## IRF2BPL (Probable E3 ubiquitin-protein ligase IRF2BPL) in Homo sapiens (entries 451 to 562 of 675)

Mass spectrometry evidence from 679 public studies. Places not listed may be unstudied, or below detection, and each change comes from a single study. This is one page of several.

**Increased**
- radioresistant vs parental (radiosensitive), in human MDA-MB-231 triple-negative breast cancer cells: 1.6x (n=3)
- doxycycline-induced EWSR1-FLI1 knockdown vs untreated, in human MHH-ES-1 Ewing sarcoma cells with doxycycline-inducible EWSR1-FLI1 shRNA: 1.9x (n=3)
- CAF-induced MDSC vs immature dendritic cells, in monocyte-derived myeloid cells from healthy human blood donors: quantified only in CAF-induced MDSC (n=3)
- neural progenitor cells vs pluripotent stem cells, in neural progenitor cells differentiated from human induced pluripotent stem cells vs human induced pluripotent stem cells: 2.5x (n=6)
- 5 uM brequinar (7 days) vs DMSO, in human PaTu-8902 pancreatic cancer cells: 1.3x (n=3)
- PC3 prostate cancer cells vs benign RWPE-1 cells, both in MEM, in human PC3 prostate cancer cells vs human RWPE-1 benign prostate epithelial cells: 2.6x (n=3)
- doxycycline-induced EWSR1-FLI1 knockdown vs untreated, in human POE Ewing sarcoma cells with doxycycline-inducible EWSR1-FLI1 shRNA: 2x (n=3)
- doxycycline-induced EWSR1-FLI1 knockdown vs untreated, in human RD-ES Ewing sarcoma cells with doxycycline-inducible EWSR1-FLI1 shRNA: 2.6x (n=3)
- differentiated vs undifferentiated, wild type, in human SH-SY5Y neuroblastoma cells: 1.5x (n=3)
- retinoic acid then retinoic acid plus TPA in 10% FBS for 6 days vs undifferentiated, in human SH-SY5Y neuroblastoma cells: 1.7x (n=3)
- retinoic acid then retinoic acid plus TPA in 3% FBS for 6 days vs undifferentiated, in human SH-SY5Y neuroblastoma cells: 1.6x (n=3)
- differentiation for 10 days vs undifferentiated, wild type, in human SH-SY5Y neuroblastoma cells: 1.8x (n=3)
- doxycycline-induced EWSR1-FLI1 knockdown vs untreated, in human SK-ES-1 Ewing sarcoma cells with doxycycline-inducible EWSR1-FLI1 shRNA: 2x (n=3)
- VZV infection (48 h) vs uninfected, in human SK-N-BE2 neuroblastoma cells: 1.9x (n=12)
- chronic vs acute stimulation at day 6, in in vitro stimulated primary human T cells: 2.5x (n=3)
- chronic vs acute stimulation at day 8, in in vitro stimulated primary human T cells: 4.7x (n=3)
- prostratin vs untreated, in human U1 promonocytic cells latently infected with HIV-1: 2x (n=3)
- laminar shear stress vs static, in human umbilical vein endothelial cells (HUVEC) cultured under flow or static conditions: 1.7x (n=4)
- laminar vs oscillatory shear stress, in human umbilical vein endothelial cells (HUVEC) cultured under flow or static conditions: 1.7x (n=4)

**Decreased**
- vemurafenib (24 h) vs untreated, in human A375 melanoma cells: 1.7x (n=3)
- EBV infection (2 days) vs uninfected, in primary B cells isolated from human peripheral blood and cultured: 1.4x (n=3)
- EBV infection (4 days) vs uninfected, in primary B cells isolated from human peripheral blood and cultured: 1.4x (n=3)
- neurons vs neural progenitor cells, in cortical neurons differentiated from human induced pluripotent stem cells vs neural progenitor cells differentiated from human induced pluripotent stem cells: 2x (n=6)
- 30 days of differentiation vs undifferentiated stem cells, in human neocortex-derived neuroepithelial stem cell cultures: 2.2x (n=3)
- 60 days of differentiation vs undifferentiated stem cells, in human neocortex-derived neuroepithelial stem cell cultures: 2.5x (n=3)
- 90 days of differentiation vs undifferentiated stem cells, in human neocortex-derived neuroepithelial stem cell cultures: 3.3x (n=3)
- 120 days of differentiation vs undifferentiated stem cells, in human neocortex-derived neuroepithelial stem cell cultures: 1.6x (n=2)
- embryoid bodies vs iPSCs, in embryoid bodies differentiated from human hi12 iPSCs vs human hi12 induced pluripotent stem cells: 1.4x (n=3)
- polychromatophilic stage vs late basophilic stage, in FACS-sorted erythroid cells from in vitro differentiation of human CD34+ hematopoietic stem and progenitor cells: 1.9x (n=4)
- neoplastic parenchyma vs histologically healthy acinar parenchyma, in microdissected parenchymal regions of pancreas from pancreatic ductal adenocarcinoma patients: 3x (n=9)
- gefitinib-resistant HCC827/GR vs parental HCC827, in human HCC827 lung adenocarcinoma cells: 2.4x (n=3)
- BRG1 knockout after 8 months vs early time point, in human HCT116 colorectal cancer cells: 1.9x (n=2)
- hypoxia (1% O2, 1 week) vs normoxia (21% O2), in human HEK293 wild-type cells: 1.5x (n=3)
- narciclasine (24 h) vs DMSO, in human HMC3 microglial cells: 1.9x (n=3)
- NCGC-6782 (1 µM, 24 h) vs DMSO, in human HT-1080 cells: 2.9x (n=4)
- ionizing radiation-induced senescence vs proliferating cells, in human hTERT RPE-1 retinal pigment epithelial cells: 2.3x (n=4)
- DMAG-17 (3 days) vs untreated, in proliferative early-passage human IMR90 lung fibroblasts: 2.2x (n=3)
- Ngn2-induced neurons (18 days) vs hiPSCs, in human hiPSC-derived Ngn2-induced neurons vs human hiPSCs: 2.1x (n=2)
- day 1 vs day 0 of neuronal differentiation, in H9 human embryonic stem cells differentiating into induced neurons by NGN2 induction: 2.5x (n=2)
- day 2 vs day 0 of neuronal differentiation, in H9 human embryonic stem cells differentiating into induced neurons by NGN2 induction: 4x (n=2)
- day 4 vs day 0 of neuronal differentiation, in H9 human embryonic stem cells differentiating into induced neurons by NGN2 induction: 2.5x (n=2)
- day 6 vs day 0 of neuronal differentiation, in H9 human embryonic stem cells differentiating into induced neurons by NGN2 induction: 2.9x (n=2); this study has 3 more such comparisons
- 9 days of differentiation vs undifferentiated iPSCs, in human iPSC-derived NGN2-induced glial-free excitatory neurons (igNeurons) differentiated from iPSCs: 2.5x (n=3)
- day 40 neurons vs undifferentiated iPSCs, in human iPSC-derived NGN2-induced glial-free excitatory neurons (igNeurons) differentiated from iPSCs: 2.1x (n=3)
- ATG12 knockout vs wild type, in human H9 embryonic stem cell-derived induced neurons at day 20 of differentiation: 1.3x (n=4)
- day 7 of neuronal induction vs undifferentiated iPSCs, in human iPSC-derived cells carrying doxycycline-inducible NGN2, cultured feeder-free: 3.7x (n=3)
- day 14 of neuronal induction vs undifferentiated iPSCs, in human iPSC-derived cells carrying doxycycline-inducible NGN2, cultured feeder-free: 3.1x (n=3)
- pro-fibrotic conditions (no bFGF, higher seeding density) vs control (bFGF), in decellularized extracellular matrix deposited by iPSC-derived cardiac fibroblasts: 2.7x (n=3)
- passage 0 vs day 17 of differentiation, in human induced pluripotent stem cells differentiated into keratinocytes in culture: 1.5x (n=5)
- day 3 of neuronal differentiation vs undifferentiated iPSCs, in human KOLF2.1J iPSCs differentiated into neurons in culture: 4.8x (n=5)
- day 7 of neuronal differentiation vs undifferentiated iPSCs, in human KOLF2.1J iPSCs differentiated into neurons in culture: 7.7x (n=5)
- day 10 of neuronal differentiation vs undifferentiated iPSCs, in human KOLF2.1J iPSCs differentiated into neurons in culture: 3.7x (n=5)
- day 14 of neuronal differentiation vs undifferentiated iPSCs, in human KOLF2.1J iPSCs differentiated into neurons in culture: 3.6x (n=5); this study has 2 more such comparisons
- day 1 vs day 0 of doxycycline-induced NGN3 differentiation, in human NGN3-inducible iPSC-derived neurons (NGN3m line) differentiated in culture: 4.4x (n=3)
- day 3 vs day 0 of doxycycline-induced NGN3 differentiation, in human NGN3-inducible iPSC-derived neurons (NGN3m line) differentiated in culture: 2.7x (n=3)
- day 5 vs day 0 of doxycycline-induced NGN3 differentiation, in human NGN3-inducible iPSC-derived neurons (NGN3m line) differentiated in culture: 5.4x (n=3)
- day 5 vs day 3 of doxycycline-induced NGN3 differentiation, in human NGN3-inducible iPSC-derived neurons (NGN3m line) differentiated in culture: 2.1x (n=3)
- day 4 of differentiation vs day 0 iPSCs, in human Ff-I01 iPSCs differentiated into hepatocyte-like cells in 2D culture: 3.3x (n=2)
- day 7 of differentiation vs day 0 iPSCs, in human Ff-I01 iPSCs differentiated into hepatocyte-like cells in 2D culture: 2.8x (n=3)
- day 9 of differentiation vs day 0 iPSCs, in human Ff-I01 iPSCs differentiated into hepatocyte-like cells in 2D culture: 3.6x (n=3)
- day 11 of differentiation vs day 0 iPSCs, in human Ff-I01 iPSCs differentiated into hepatocyte-like cells in 2D culture: 2.7x (n=3); this study has 3 more such comparisons
- heat shock (0 h recovery) vs mock shock, in NP-40-soluble proteins of human K562 cells: 1.7x (n=3)
- PLXNB2 siRNA knockdown vs control siRNA, both as clusters, in human MDA-MB-231 breast cancer cells: 2.4x (n=3)
- palbociclib (7 days) vs DMSO, in serum-containing medium, in human MDA-MB-231 breast cancer cells: 1.5x (n=2)
- palbociclib (7 days) vs DMSO, serum-free medium for the last 24 h, in human MDA-MB-231 breast cancer cells: 2.1x (n=3)
- Melbourne Medium vs conventional DMEM, both in 2D culture, in human MDA-MB-231 breast cancer cells: 2.2x (n=4)
- day 21 neural stem cells vs day 0 iPSCs, in 3D neural stem cell spheroids derived from human SBAD2 iPSCs by neural induction vs human SBAD2 induced pluripotent stem cells: quantified only in hiPSC D0 (n=5)
- signet ring carcinoma cells vs non-cancerous epithelial cells, in laser-microdissected cells from formalin-fixed prostate tissue of a patient with signet ring cell carcinoma: 3.7x (n=3)
- day 3 vs day 0 of neuronal induction, 2D culture, in human ReNcell neural stem cells differentiated into neurons: 1.5x (n=2)
- day 8 vs day 0 of neuronal induction, 2D culture, in human ReNcell neural stem cells differentiated into neurons: 1.5x (n=2)
- day 18 vs day 0 of neuronal induction, 2D culture, in human ReNcell neural stem cells differentiated into neurons: 1.7x (n=2)
- day 3 vs day 0 of neuronal induction, 3D culture, in human ReNcell neural stem cells differentiated into neurons: 1.8x (n=2); this study has 2 more such comparisons
- palbociclib alone (enlarged) vs palbociclib plus Torin1 for 6 days, in human RPE1 cells arrested in G1 with palbociclib: 1.5x (n=3)
- 10 µM TBBPA vs DMSO (8 days), in in vitro differentiated human SGBS adipocytes: 4.3x (n=4)
- 10 µM TCBPA vs DMSO (8 days), in in vitro differentiated human SGBS adipocytes: 1.7x (n=4)
- 4 days vs 0 min of differentiation, in human pluripotent stem cells differentiating into cerebral organoids: 1.7x (n=4)
- reconditioning with whole blood vs decellularized, in tissue-engineered human veins: 1.5x (n=15)
- aging vs control, in human WI-38 fibroblast cells: 2x

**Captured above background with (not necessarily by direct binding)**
- ARNTL pull-down vs IgG, enzalutamide-resistant 42D cells, in RIME pull-downs from human 42D enzalutamide-resistant prostate cancer cells: 3.8x (n=4)
- IQGAP3 promoter region 1 DNA pull-down vs control pull-down, in biotinylated DNA pull-downs from nuclear extracts of human glioblastoma stem cells: quantified only in promoter region 1 (n=2)
- IQGAP3 promoter region 2 DNA pull-down vs control pull-down, in biotinylated DNA pull-downs from nuclear extracts of human glioblastoma stem cells: quantified only in promoter region 2 (n=2)
- GFP-NRBP1 pull-down vs wild-type cells (no GFP), untreated, in anti-GFP pull-downs from human HEK293 cells: 2.7x (n=5, technical repeats)
- anti-CCT3 IP vs mock IgG IP, nuclear fraction, in pull-downs from the nuclear fraction of DSP-crosslinked human HEK293-F cells: quantified only in nucleus CCT3 (n=4)
- 0.1 uM Rabazi probe vs 0.1 uM rabeprazole without azide, in probe-labelling pull-downs from human HEK293 MSR cells: 2.4x (n=3)
- 1 uM Rabazi probe vs 1 uM rabeprazole without azide, in probe-labelling pull-downs from human HEK293 MSR cells: 7.4x (n=3)
- 10 uM Rabazi probe vs 10 uM rabeprazole without azide, in probe-labelling pull-downs from human HEK293 MSR cells: 9.5x (n=3)
- FLAG-SCRIB pull-down vs control pull-down, in anti-FLAG pull-downs from human HEK293T cells: quantified only in SCRIB bait (n=9)
- BioID-Myc-EYA4 pull-down vs BioID-Myc alone, in streptavidin pull-downs of biotinylated proteins from human HEK293T cells expressing BioID-Myc constructs: 4.2x (n=4)
- TRMT112-BirA* pull-down vs eGFP-BirA*, in BioID streptavidin pull-downs from human HEK293T cells: quantified only in TRMT112 WT (n=5)
- MAFG miniTurbo pull-down (DMSO) vs NLS-miniTurbo control, in streptavidin pull-downs of biotinylated proteins from human HEK293T cells expressing miniTurbo fusions: quantified only in MAFG DMSO (n=2)
- anti-menin IP vs beads without antibody, in anti-menin immunoprecipitation from human Hs 578T cells: quantified only in Menin IP (n=3)
- ARNTL pull-down vs IgG, cells in FBS, in RIME pull-downs from human LNCaP prostate cancer cells: 2.7x (n=4)
- ARNTL pull-down vs IgG, cells treated with enzalutamide for 48 h, in RIME pull-downs from human LNCaP prostate cancer cells: 3.3x (n=4)
- FOXA2-BioID vs GFP-BioID, in streptavidin pull-downs of BioID fusions from human NCI-H660 cells: quantified only in FOXA2 bait (n=3)
- anti-SUMO2/3 IP vs control IgG IP, in wild-type cells, in immunoprecipitates from human U2OS cells: quantified only in WT SUMO2/3 IP (n=3)
- TurboID-Δ40p53α pull-down vs TurboID alone, in streptavidin pull-downs from human U2OS Flp-In T-REx cells expressing TurboID fusions, induced with tetracycline for 24 h: quantified only in Δ40p53α (n=3)
- MCL1 pull-down vs control IgG, in control siRNA cells, in immunoprecipitates from human U2OS cells: quantified only in MCL1 IP, control siRNA (n=3)
- MCL1 pull-down vs control IgG, in HUWE1 siRNA cells, in immunoprecipitates from human U2OS cells: 220x (n=3)
- ARID1A antibody pull-down vs IgG control, in anti-ARID1A co-immunoprecipitations from human UROtsa urothelial cells: 87x (n=3)
- SUMO2/3 pull-down vs IgG control pull-down, vehicle-treated, in RIME chromatin pull-downs from human VCaP cells: quantified only in SUMO DMSO vehicle (n=3)

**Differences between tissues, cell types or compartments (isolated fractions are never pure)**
- primary adipocytes vs stromal vascular fraction, in Homo sapiens: 3.3x lower (n=7)
- blood outgrowth endothelial cells vs umbilical vein endothelial cells, both untreated, in Homo sapiens: 2.5x lower (n=3)
- foreskin fibroblasts vs HS980 embryonic stem cells, in Homo sapiens: 1.4x lower (n=3)
- nuclear fraction vs cytoplasmic fraction, in Homo sapiens HEK293F cells: 6.4x higher (n=4)
- HLE cells vs PH5CH hepatocytes, in Homo sapiens: 3.3x higher (n=3)
- HT-29 cells vs iPSCs, in Homo sapiens: 2.5x lower (n=3)
- HUVECs vs iPSCs, in Homo sapiens: 3.8x lower (n=3)
- hiPS cells vs HEK293 cells, both carrying inducible KRAB-dCas9, in Homo sapiens: 3.3x higher (n=3)
- KURAMOCHI vs NIHOVCAR3 cells, in Homo sapiens: 2.1x lower (n=6)
- CD44-negative GLAST-negative oligodendrocyte-like cells vs CD44-positive GLAST-positive astrocyte-like cells, in sorted cells of the IDH1-mutant astrocytoma-derived line LGG275 after growth factor withdrawal: 1.6x higher (n=3)
- nucleus vs whole cell input, in human neural stem cells: 2x lower (n=4)
- nucleus vs cytosol, in human neural stem cells: 2.4x lower (n=4)